Proteins of human left atrial appendage from coronary bypass patients without atrial fibrillation [1-363 of 2181]

Left atrial appendage tissue was removed during coronary artery bypass surgery from men with no history of atrial fibrillation, snap-frozen, cryo-milled and analysed by gel-fractionated LC-MS/MS with spectral counting. These patients served as controls in a study of persistent atrial fibrillation. Because they have coronary artery disease, the tissue is not healthy myocardium.

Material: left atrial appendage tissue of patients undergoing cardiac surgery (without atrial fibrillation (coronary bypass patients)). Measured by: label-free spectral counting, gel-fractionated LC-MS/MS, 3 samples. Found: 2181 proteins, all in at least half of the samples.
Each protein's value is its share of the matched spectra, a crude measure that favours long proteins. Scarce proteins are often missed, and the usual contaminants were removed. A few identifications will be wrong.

1. TTN Titin  9.8%
2. MYH6 Myosin-6  8.5%
3. ALB Albumin  2.2%
4. COL6A3 Collagen alpha-3(VI) chain  1.4%
5. ACTC1 Actin, alpha cardiac muscle 1  1.3%
6. ACTN2 Alpha-actinin-2  1.2%
7. MYBPC3 Myosin-binding protein C, cardiac-type  0.87%
8. FLNA Filamin-A  0.79%
9. MYH7/MYH16/MYH15 Myosin-7  0.76%
10. HSPG2 Basement membrane-specific heparan sulfate proteoglycan core protein  0.73%
11. DES Desmin  0.73%
12. MYOM2 Myomesin-2  0.69%
13. TF Serotransferrin  0.68%
14. MYOM1 Myomesin-1  0.65%
15. TPM1 Tropomyosin alpha-1 chain  0.64%
16. ATP2A2 Sarcoplasmic/endoplasmic reticulum calcium ATPase 2  0.59%
17. AHNAK/NRIP1 Neuroblast differentiation-associated protein AHNAK  0.58%
18. ACO2 Aconitate hydratase, mitochondrial  0.55%
19. FLNC Filamin-C  0.54%
20. C3 Complement C3  0.54%
21. FBN1 Fibrillin-1  0.53%
22. PLEC Plectin  0.52%
23. COL6A1 Collagen alpha-1(VI) chain  0.51%
24. ATP5F1B ATP synthase F(1) complex subunit beta, mitochondrial  0.51%
25. CKM Creatine kinase M-type  0.49%
26. DMD Dystrophin  0.49%
27. LDB3 LIM domain-binding protein 3  0.49%
28. SPTAN1 Spectrin alpha chain, non-erythrocytic 1  0.47%
29. DSP Desmoplakin  0.47%
30. ATP5F1A ATP synthase F(1) complex subunit alpha, mitochondrial  0.47%
31. VIM Vimentin  0.47%
32. MB Myoglobin  0.46%
33. HBB Hemoglobin subunit beta  0.46%
34. HBA1 Hemoglobin subunit alpha  0.44%
35. MYH11 Myosin-11  0.43%
36. GAPDH/GAPDHS Glyceraldehyde-3-phosphate dehydrogenase  0.38%
37. SPTBN1 Spectrin beta chain, non-erythrocytic 1  0.38%
38. LMNA Prelamin-A/C  0.38%
39. VCL Vinculin  0.38%
40. MYH9/ACIN1 Myosin-9  0.38%
41. NEBL Nebulette  0.35%
42. COL6A2 Collagen alpha-2(VI) chain  0.33%
43. PKM Pyruvate kinase PKM  0.33%
44. TNNT2 Troponin T, cardiac muscle  0.33%
45. ALDOA Fructose-bisphosphate aldolase A  0.32%
46. NNT NAD(P) transhydrogenase, mitochondrial  0.31%
47. IGHG1 Immunoglobulin gamma-1 heavy chain  0.31%
48. ACTN1 Alpha-actinin-1  0.3%
49. OBSCN Obscurin  0.3%
50. LAMC1/LAMC3 Laminin subunit gamma-1  0.29%
51. HSP90AA1/HSP90AA2P/HSP90AA5P/… Heat shock protein HSP 90-alpha  0.28%
52. HADHA Trifunctional enzyme subunit alpha, mitochondrial  0.28%
53. LAMB2/LAMB4 Laminin subunit beta-2  0.28%
54. HSPA8 Heat shock cognate 71 kDa protein  0.28%
55. NES Nestin  0.28%
56. HSPA5 Endoplasmic reticulum chaperone BiP  0.27%
57. TGM2/TGM5 Protein-glutamine gamma-glutamyltransferase 2  0.27%
58. HK1/HKDC1 Hexokinase-1  0.27%
59. MYL4 Myosin light chain 4  0.26%
60. MYOM3 Myomesin-3  0.26%
61. TLN1 Talin-1  0.26%
62. TNNI3 Troponin I, cardiac muscle  0.25%
63. FN1 Fibronectin  0.25%
64. GSN/DNAI7 Gelsolin  0.25%
65. ANXA6 Annexin A6  0.24%
66. PGK1/PGK2 Phosphoglycerate kinase 1  0.24%
67. CKMT2 Creatine kinase S-type, mitochondrial  0.24%
68. PYGB Glycogen phosphorylase, brain form  0.24%
69. OGDH 2-oxoglutarate dehydrogenase complex component E1  0.23%
70. IDH2 Isocitrate dehydrogenase [NADP], mitochondrial  0.22%
71. PDLIM5 PDZ and LIM domain protein 5  0.22%
72. MDH2 Malate dehydrogenase, mitochondrial  0.22%
73. NDUFS1 NADH-ubiquinone oxidoreductase 75 kDa subunit, mitochondrial  0.21%
74. FGA Fibrinogen alpha chain  0.2%
75. MYH10 Myosin-10  0.2%
76. IMMT MICOS complex subunit MIC60  0.2%
77. TUBB4B Tubulin beta-4B chain  0.2%
78. LAMA5/LAMA3 Laminin subunit alpha-5  0.19%
79. PRDX1 Peroxiredoxin-1  0.19%
80. LAMA2 Laminin subunit alpha-2  0.19%
81. CLTC Clathrin heavy chain 1  0.19%
82. TPI1 Triosephosphate isomerase  0.19%
83. GOT2 Aspartate aminotransferase, mitochondrial  0.19%
84. CRYAB Alpha-crystallin B chain  0.19%
85. HSPA1B/HSPA1A Heat shock 70 kDa protein 1B  0.19%
86. BGN Biglycan  0.19%
87. ACADVL Very long-chain specific acyl-CoA dehydrogenase, mitochondrial  0.18%
88. UQCRC1 Cytochrome b-c1 complex subunit 1, mitochondrial  0.18%
89. HSPB1 Heat shock protein beta-1  0.18%
90. DYNC1H1 Cytoplasmic dynein 1 heavy chain 1  0.18%
91. SYNM Synemin  0.18%
92. SERPINA1 Alpha-1-antitrypsin  0.18%
93. HSPA9 Stress-70 protein, mitochondrial  0.18%
94. UQCRC2 Cytochrome b-c1 complex subunit 2, mitochondrial  0.18%
95. COX4I1 Cytochrome c oxidase subunit 4 isoform 1, mitochondrial  0.18%
96. XIRP1 Xin actin-binding repeat-containing protein 1  0.17%
97. MSN Moesin  0.17%
98. ANXA2/ANXA2P2 Annexin A2  0.17%
99. TNXB/TNXA/TIFA Tenascin-X  0.17%
100. GOT1 Aspartate aminotransferase, cytoplasmic  0.17%
101. FGB Fibrinogen beta chain  0.17%
102. ACAT1 Acetyl-CoA acetyltransferase, mitochondrial  0.17%
103. HSPD1 60 kDa heat shock protein, mitochondrial  0.17%
104. DCN Decorin  0.17%
105. VDAC1 Non-selective voltage-gated ion channel VDAC1  0.16%
106. JUP/CTNNB1 Junction plakoglobin  0.16%
107. CFH Complement factor H  0.16%
108. FABP3 Fatty acid-binding protein, heart  0.16%
109. P0DOX7 Immunoglobulin kappa light chain  0.16%
110. MYL7 Myosin regulatory light chain 2, atrial isoform  0.16%
111. HSP90AB1/HSP90AB3P Heat shock protein HSP 90-beta  0.16%
112. LDHB/LDHAL6A/LDHC L-lactate dehydrogenase B chain  0.15%
113. ACTB/POTEF Actin, cytoplasmic 1  0.15%
114. PGAM2 Phosphoglycerate mutase 2  0.15%
115. TUBA1B/TUBAL3/TUBA4B Tubulin alpha-1B chain  0.15%
116. HADHB Trifunctional enzyme subunit beta, mitochondrial  0.15%
117. SORBS2 Sorbin and SH3 domain-containing protein 2  0.15%
118. TAGLN Transgelin  0.15%
119. ACTN4 Alpha-actinin-4  0.15%
120. IGHG3 Immunoglobulin heavy constant gamma 3  0.14%
121. A2M/PZP Alpha-2-macroglobulin  0.14%
122. ALDOC Fructose-bisphosphate aldolase C  0.14%
123. FGG Fibrinogen gamma chain  0.14%
124. SORBS1 Sorbin and SH3 domain-containing protein 1  0.13%
125. CAVIN1 Caveolae-associated protein 1  0.13%
126. SDHA Succinate dehydrogenase [ubiquinone] flavoprotein subunit, mitochondrial  0.13%
127. HP Haptoglobin  0.13%
128. ENO1 Alpha-enolase  0.13%
129. C4A Complement C4-A  0.13%
130. TUFM Elongation factor Tu, mitochondrial  0.13%
131. MDH1 Malate dehydrogenase, cytoplasmic  0.13%
132. LRPPRC Leucine-rich PPR motif-containing protein, mitochondrial  0.13%
133. POSTN Periostin  0.13%
134. SYNPO2L Synaptopodin 2-like protein  0.13%
135. DLD Dihydrolipoyl dehydrogenase, mitochondrial  0.13%
136. ALDH2 Aldehyde dehydrogenase, mitochondrial  0.13%
137. PRELP Prolargin  0.12%
138. SLC25A4 ADP/ATP translocase 1  0.12%
139. RPS27A/UBA52/UBB/… Ubiquitin-ribosomal protein eS31 fusion protein  0.12%
140. AIFM1 Apoptosis-inducing factor 1, mitochondrial  0.12%
141. ACAA2 3-ketoacyl-CoA thiolase, mitochondrial  0.12%
142. PFKM ATP-dependent 6-phosphofructokinase, muscle type  0.12%
143. MYOZ2 Myozenin-2  0.12%
144. PRDX6 Peroxiredoxin-6  0.12%
145. VCP Transitional endoplasmic reticulum ATPase  0.12%
146. APOA1 Apolipoprotein A-I  0.12%
147. PEBP1 Phosphatidylethanolamine-binding protein 1  0.12%
148. FH Fumarate hydratase, mitochondrial  0.12%
149. GPI Glucose-6-phosphate isomerase  0.12%
150. LUM Lumican  0.12%
151. HSP90B1/HSP90B2P Endoplasmin  0.12%
152. MYH2 Myosin-2  0.12%
153. PDIA3 Protein disulfide-isomerase A3  0.12%
154. CALD1/PPFIA2 Caldesmon  0.11%
155. ETFB Electron transfer flavoprotein subunit beta  0.11%
156. HPX Hemopexin  0.11%
157. DPYSL2 Dihydropyrimidinase-related protein 2  0.11%
158. RYR2 Ryanodine receptor 2  0.11%
159. EEF2 Elongation factor 2  0.11%
160. NID1 Nidogen-1  0.11%
161. CS Citrate synthase, mitochondrial  0.11%
162. APCS Serum amyloid P-component  0.11%
163. CP Ceruloplasmin  0.11%
164. CKB Creatine kinase B-type  0.11%
165. ATP5PB ATP synthase peripheral stalk subunit b, mitochondrial  0.11%
166. ACSL1/ACSL6/ACSL5 Long-chain-fatty-acid--CoA ligase 1  0.11%
167. VDAC2 Non-selective voltage-gated ion channel VDAC2  0.11%
168. PDHB Pyruvate dehydrogenase E1 component subunit beta, mitochondrial  0.11%
169. EMILIN1 EMILIN-1  0.11%
170. IGHA1 Immunoglobulin heavy constant alpha 1  0.11%
171. FHL1 Four and a half LIM domains protein 1  0.1%
172. MYH1 Myosin-1  0.1%
173. EEF1A1/EEF1A1P5 Elongation factor 1-alpha 1  0.1%
174. NDUFV1 NADH dehydrogenase [ubiquinone] flavoprotein 1, mitochondrial  0.1%
175. CYCS Cytochrome c  0.1%
176. PDHA1/PDHA2 Pyruvate dehydrogenase E1 component subunit alpha, somatic form, mitochondrial  0.1%
177. PKP2 Plakophilin-2  0.1%
178. CASQ2 Calsequestrin-2  0.098%
179. OXCT1/OXCT2 Succinyl-CoA:3-ketoacid coenzyme A transferase 1, mitochondrial  0.098%
180. NID2 Nidogen-2  0.098%
181. DPYSL3/DPYS Dihydropyrimidinase-related protein 3  0.096%
182. MAOB Amine oxidase [flavin-containing] B  0.094%
183. COL4A2 Collagen alpha-2(IV) chain  0.094%
184. HRC Sarcoplasmic reticulum histidine-rich calcium-binding protein  0.093%
185. IGHG2 Immunoglobulin heavy constant gamma 2  0.093%
186. PPIA/PPIAL4F/PPIAL4C/… Peptidyl-prolyl cis-trans isomerase A  0.093%
187. SRL Sarcalumenin  0.093%
188. SPTB Spectrin beta chain, erythrocytic  0.092%
189. ATP5PD ATP synthase peripheral stalk subunit d, mitochondrial  0.091%
190. CFB Complement factor B  0.091%
191. PRDX2 Peroxiredoxin-2  0.09%
192. PDLIM3 PDZ and LIM domain protein 3  0.09%
193. NIBAN1 Protein Niban 1  0.09%
194. PGM5 Phosphoglucomutase-like protein 5  0.089%
195. IGLL5/IGLC1 Immunoglobulin lambda-1 light chain  0.089%
196. MYH14 Myosin-14  0.089%
197. SLC25A12 Electrogenic aspartate/glutamate antiporter SLC25A12, mitochondrial  0.089%
198. TPM3 Tropomyosin alpha-3 chain  0.088%
199. ETFA Electron transfer flavoprotein subunit alpha, mitochondrial  0.087%
200. ATP5PO ATP synthase peripheral stalk subunit OSCP, mitochondrial  0.087%
201. GLUD1 Glutamate dehydrogenase 1, mitochondrial  0.086%
202. ACADM Medium-chain specific acyl-CoA dehydrogenase, mitochondrial  0.086%
203. VCAN Versican core protein  0.085%
204. PGM1 Phosphoglucomutase-1  0.085%
205. GC Vitamin D-binding protein  0.084%
206. P4HB Protein disulfide-isomerase  0.081%
207. COL4A1/COL4A5 Collagen alpha-1(IV) chain  0.081%
208. APOA4 Apolipoprotein A-IV  0.081%
209. AGL Glycogen debranching enzyme  0.081%
210. NPEPPS/NPEPPSL1 Puromycin-sensitive aminopeptidase  0.081%
211. PFKP ATP-dependent 6-phosphofructokinase, platelet type  0.081%
212. TPM2 Tropomyosin beta chain  0.081%
213. ABI3BP Target of Nesh-SH3  0.08%
214. NACA Nascent polypeptide-associated complex subunit alpha, muscle-specific form  0.08%
215. DECR1 2,4-dienoyl-CoA reductase [(3E)-enoyl-CoA-producing], mitochondrial  0.08%
216. SLC25A3 Solute carrier family 25 member 3  0.08%
217. OGN Mimecan  0.08%
218. SUCLG2 Succinate--CoA ligase [GDP-forming] subunit beta, mitochondrial  0.079%
219. OPA1 Dynamin-like GTPase OPA1, mitochondrial  0.078%
220. FBLN2 Fibulin-2  0.077%
221. YWHAE 14-3-3 protein epsilon  0.077%
222. IARS2 Isoleucine--tRNA ligase, mitochondrial  0.076%
223. UQCRB Cytochrome b-c1 complex subunit 7  0.076%
224. LTBP2 Latent-transforming growth factor beta-binding protein 2  0.075%
225. COX5B Cytochrome c oxidase subunit 5B, mitochondrial  0.075%
226. SOD2 Superoxide dismutase [Mn], mitochondrial  0.075%
227. ATP1A3/ATP1A4/ATP12A Sodium/potassium-transporting ATPase subunit alpha-3  0.075%
228. ABLIM1 Actin-binding LIM protein 1  0.075%
229. ANXA5 Annexin A5  0.074%
230. APOB Apolipoprotein B-100  0.074%
231. H4C1 Histone H4  0.073%
232. CHCHD3 MICOS complex subunit MIC19  0.073%
233. LAMB1 Laminin subunit beta-1  0.073%
234. PDCD6IP Programmed cell death 6-interacting protein  0.073%
235. WDR1 WD repeat-containing protein 1  0.073%
236. MAP1B Microtubule-associated protein 1B  0.072%
237. CSRP3 Cysteine and glycine-rich protein 3  0.072%
238. PGAM1/PGAM4 Phosphoglycerate mutase 1  0.071%
239. SERPINC1 Antithrombin-III  0.071%
240. MAP4 Microtubule-associated protein 4  0.069%
241. PLG/PLGLA/PLGLB1 Plasminogen  0.068%
242. ETFDH Electron transfer flavoprotein-ubiquinone oxidoreductase, mitochondrial  0.068%
243. GANAB Neutral alpha-glucosidase AB  0.068%
244. PPP1R12B Protein phosphatase 1 regulatory subunit 12B  0.068%
245. TNS1/TNS2 Tensin-1  0.068%
246. DLST Dihydrolipoyllysine-residue succinyltransferase component of 2-oxoglutarate dehydrogenase complex, mitochondrial  0.068%
247. COX6C Cytochrome c oxidase subunit 6C  0.068%
248. NDUFA7 NADH dehydrogenase [ubiquinone] 1 alpha subcomplex subunit 7  0.067%
249. EHD2 EH domain-containing protein 2  0.066%
250. CRIP2 Cysteine-rich protein 2  0.066%
251. UBA1 Ubiquitin-like modifier-activating enzyme 1  0.066%
252. PCCA Propionyl-CoA carboxylase alpha chain, mitochondrial  0.065%
253. ECH1 Delta(3,5)-Delta(2,4)-dienoyl-CoA isomerase, mitochondrial  0.065%
254. CANX Calnexin  0.064%
255. BAG3 BAG family molecular chaperone regulator 3  0.064%
256. UNC45B Protein unc-45 homolog B  0.064%
257. PYGM Glycogen phosphorylase, muscle form  0.064%
258. DLAT Dihydrolipoyllysine-residue acetyltransferase component of pyruvate dehydrogenase complex, mitochondrial  0.064%
259. MYH7B Myosin-7B  0.064%
260. EZR Ezrin  0.064%
261. MYBPHL Myosin-binding protein H-like  0.064%
262. COL14A1 Collagen alpha-1(XIV) chain  0.064%
263. MYO1C Unconventional myosin-Ic  0.064%
264. MLIP Muscular LMNA-interacting protein  0.064%
265. AK1/AK5 Adenylate kinase isoenzyme 1  0.064%
266. ITIH2 Inter-alpha-trypsin inhibitor heavy chain H2  0.063%
267. CTSD Cathepsin D  0.063%
268. TNNC1 Troponin C, slow skeletal and cardiac muscles  0.063%
269. GSTP1 Glutathione S-transferase P  0.063%
270. GATD3 Glutamine amidotransferase-like class 1 domain-containing protein 3, mitochondrial  0.063%
271. FTH1 Ferritin heavy chain  0.062%
272. CISD1 CDGSH iron-sulfur domain-containing protein 1  0.061%
273. CDH13 Cadherin-13  0.061%
274. IDH3A Isocitrate dehydrogenase [NAD] subunit alpha, mitochondrial  0.061%
275. SERPINA3 Alpha-1-antichymotrypsin  0.06%
276. VTN Vitronectin  0.06%
277. STIP1 Stress-induced-phosphoprotein 1  0.06%
278. ALDH9A1 4-trimethylaminobutyraldehyde dehydrogenase  0.06%
279. LPP Lipoma-preferred partner  0.06%
280. AKR1B1/AKR1B15 Aldo-keto reductase family 1 member B1  0.06%
281. ANXA11/ANXA13 Annexin A11  0.06%
282. LDHA L-lactate dehydrogenase A chain  0.059%
283. ANXA1 Annexin A1  0.059%
284. PARK7 Parkinson disease protein 7  0.059%
285. NDUFV2 NADH dehydrogenase [ubiquinone] flavoprotein 2, mitochondrial  0.059%
286. PALLD Palladin  0.059%
287. ITIH4 Inter-alpha-trypsin inhibitor heavy chain H4  0.059%
288. YWHAZ 14-3-3 protein zeta/delta  0.058%
289. NDUFS2 NADH dehydrogenase [ubiquinone] iron-sulfur protein 2, mitochondrial  0.058%
290. ATP5F1C ATP synthase F(1) complex subunit gamma, mitochondrial  0.058%
291. EHD4 EH domain-containing protein 4  0.058%
292. AFG3L2 Mitochondrial inner membrane m-AAA protease component AFG3L2  0.058%
293. CPT1B Carnitine O-palmitoyltransferase 1, muscle isoform  0.058%
294. HADH Hydroxyacyl-coenzyme A dehydrogenase, mitochondrial  0.058%
295. NRAP Nebulin-related-anchoring protein  0.057%
296. NDUFB8 NADH dehydrogenase [ubiquinone] 1 beta subcomplex subunit 8, mitochondrial  0.057%
297. ITGB1 Integrin beta-1  0.057%
298. SUCLA2 Succinate--CoA ligase [ADP-forming] subunit beta, mitochondrial  0.057%
299. NDUFB9 NADH dehydrogenase [ubiquinone] 1 beta subcomplex subunit 9  0.056%
300. CYC1 Cytochrome c1, heme protein, mitochondrial  0.056%
301. ALDH6A1 Methylmalonate-semialdehyde/malonate-semialdehyde dehydrogenase [acylating], mitochondrial  0.056%
302. LGALS1 Galectin-1  0.056%
303. NIPSNAP2 Protein NipSnap homolog 2  0.056%
304. MYLK3 Myosin light chain kinase 3  0.056%
305. CAVIN2 Caveolae-associated protein 2  0.055%
306. UGP2 UTP--glucose-1-phosphate uridylyltransferase  0.055%
307. F2 Prothrombin  0.055%
308. PAM Peptidyl-glycine alpha-amidating monooxygenase  0.055%
309. SDHB Succinate dehydrogenase [ubiquinone] iron-sulfur subunit, mitochondrial  0.055%
310. BCAM Basal cell adhesion molecule  0.054%
311. ACOT1/ACOT2 Acyl-coenzyme A thioesterase 1  0.054%
312. CALR Calreticulin  0.054%
313. NEXN Nexilin  0.054%
314. IGHM Immunoglobulin heavy constant mu  0.054%
315. HNRNPA2B1 Heterogeneous nuclear ribonucleoproteins A2/B1  0.054%
316. ECHS1 Enoyl-CoA hydratase, mitochondrial  0.053%
317. NDUFS3 NADH dehydrogenase [ubiquinone] iron-sulfur protein 3, mitochondrial  0.053%
318. LMNB2 Lamin-B2  0.053%
319. ALDH4A1 Delta-1-pyrroline-5-carboxylate dehydrogenase, mitochondrial  0.053%
320. IGLC2/IGLC6 Immunoglobulin lambda constant 2  0.053%
321. NDUFA12 NADH dehydrogenase [ubiquinone] 1 alpha subcomplex subunit 12  0.052%
322. TMOD1/TMOD4 Tropomodulin-1  0.052%
323. PDHX Pyruvate dehydrogenase protein X component, mitochondrial  0.052%
324. IGKC Immunoglobulin kappa constant  0.052%
325. SOD1 Superoxide dismutase [Cu-Zn]  0.052%
326. NDUFB10 NADH dehydrogenase [ubiquinone] 1 beta subcomplex subunit 10  0.052%
327. ENO3 Beta-enolase  0.052%
328. COX5A Cytochrome c oxidase subunit 5A, mitochondrial  0.052%
329. DYSF Dysferlin  0.052%
330. SLMAP Sarcolemmal membrane-associated protein  0.052%
331. DGLUCY D-glutamate cyclase, mitochondrial  0.051%
332. COL1A2 Collagen alpha-2(I) chain  0.051%
333. LTA4H Leukotriene A-4 hydrolase  0.051%
334. MAOA Amine oxidase [flavin-containing] A  0.051%
335. TAGLN2/TAGLN3 Transgelin-2  0.051%
336. SMYD1 Histone-lysine N-methyltransferase SMYD1  0.05%
337. CAST Calpastatin  0.05%
338. HSD17B10 3-hydroxyacyl-CoA dehydrogenase type-2  0.05%
339. NDUFA10 NADH dehydrogenase [ubiquinone] 1 alpha subcomplex subunit 10, mitochondrial  0.049%
340. MT-CO2 Cytochrome c oxidase subunit 2  0.049%
341. PRDX5 Peroxiredoxin-5, mitochondrial  0.049%
342. CKAP4 Cytoskeleton-associated protein 4  0.049%
343. PPP2R1A/PPP2R1B Serine/threonine-protein phosphatase 2A 65 kDa regulatory subunit A alpha isoform  0.049%
344. ACO1 Cytoplasmic aconitate hydratase  0.049%
345. EEF1A2 Elongation factor 1-alpha 2  0.049%
346. PRDX3 Thioredoxin-dependent peroxide reductase, mitochondrial  0.049%
347. ADH1B/ADH4 All-trans-retinol dehydrogenase [NAD(+)] ADH1B  0.048%
348. KTN1 Kinectin  0.048%
349. UQCRFS1/UQCRFS1P1 Cytochrome b-c1 complex subunit Rieske, mitochondrial  0.048%
350. HNRNPK Heterogeneous nuclear ribonucleoprotein K  0.048%
351. SELENBP1 Methanethiol oxidase  0.048%
352. YWHAG 14-3-3 protein gamma  0.048%
353. PHB2 Prohibitin-2  0.048%
354. GDI2 Rab GDP dissociation inhibitor beta  0.048%
355. FERMT2/FERMT1 Fermitin family homolog 2  0.048%
356. NDUFA13 NADH dehydrogenase [ubiquinone] 1 alpha subcomplex subunit 13  0.047%
357. FAM162A Protein FAM162A  0.047%
358. VDAC3 Non-selective voltage-gated ion channel VDAC3  0.047%
359. CCT8 T-complex protein 1 subunit theta  0.047%
360. CLU Clusterin  0.046%
361. CA1 Carbonic anhydrase 1  0.046%
362. ALDH1A1 Aldehyde dehydrogenase 1A1  0.046%
363. NPPA Natriuretic peptides A  0.046%

The most abundant proteins are sarcomeric and cytoskeletal components of heart muscle, led by titin and the atrial myosin heavy chain MYH6, followed at much lower levels by alpha-actinin-2, cardiac myosin-binding protein C, desmin and myomesins. Spectral counts favour very large proteins, which helps explain titin's lead. Albumin, serotransferrin, haemoglobin, complement C3 and immunoglobulin come from blood retained in the tissue, and collagen VI, perlecan, fibrillin-1 and smooth-muscle myosin MYH11 reflect the extracellular matrix and vessel walls.